## Staphylococcus aureus proteins captured by a chloro-substituted pyridoxal cofactor-trap probe (1 µM) versus DMSO

Pyridoxal kinases convert pyridoxal to the cofactor pyridoxal 5'-phosphate, and some rely on a lid cysteine that forms a hemithioacetal with the substrate. This pyridoxal-mimicking probe carries an electrophilic trap in place of the aldehyde and an alkyne handle. Intact S. aureus USA300 cells in PBS were incubated with the probe or with DMSO alone. Labelled proteins were then clicked to biotin and enriched on avidin beads.

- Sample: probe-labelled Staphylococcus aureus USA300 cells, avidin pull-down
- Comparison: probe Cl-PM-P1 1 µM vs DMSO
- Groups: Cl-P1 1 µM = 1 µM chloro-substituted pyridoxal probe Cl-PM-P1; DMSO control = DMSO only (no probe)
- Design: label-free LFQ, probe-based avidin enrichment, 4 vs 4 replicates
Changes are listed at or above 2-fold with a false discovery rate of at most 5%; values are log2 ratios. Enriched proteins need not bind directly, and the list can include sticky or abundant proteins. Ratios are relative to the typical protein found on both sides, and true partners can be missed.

Of 730 proteins tested, 9 were enriched.

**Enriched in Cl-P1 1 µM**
- SAUSA300_1890 Staphopain A; +6.5, 4/4 agree
- SAUSA300_1909 Thioredoxin family protein; +4.0, 4/4 agree
- ssaA Secretory antigen SsaA; +3.5, 4/4 agree
- SAUSA300_1905 Peptidase C45 hydrolase domain-containing protein; +2.0, 4/4 agree
- guaB Inosine-5'-monophosphate dehydrogenase; +1.7, 4/4 agree
- sle1 N-acetylmuramoyl-L-alanine amidase sle1; +1.7, 4/4 agree
- trxA Thioredoxin; +1.1, 4/4 agree
- thiD pyridoxal kinase; +1.0, 4/4 agree

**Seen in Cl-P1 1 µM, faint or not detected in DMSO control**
- hisC Histidinol-phosphate aminotransferase; 4/4 replicates

The strongest hits are staphopain A, a cysteine protease, and a thioredoxin family protein, both with reactive cysteines. The pyridoxal kinase ThiD is enriched, and histidinol-phosphate aminotransferase, a pyridoxal phosphate-dependent enzyme, was found only in the probe pull-downs.